Danio rerio ndufa1 NADH dehydrogenase (ubiquinone) 1 alpha subcomplex, 1 [F1QQ42]

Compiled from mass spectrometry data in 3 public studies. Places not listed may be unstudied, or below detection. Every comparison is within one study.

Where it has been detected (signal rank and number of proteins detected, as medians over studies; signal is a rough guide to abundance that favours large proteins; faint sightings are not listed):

  liver — rank 1400 of 5200 (1 study)
  larval trunk — rank 1500 of 5700 (1 study)
  ventricle — rank 3100 of 5000 (1 study)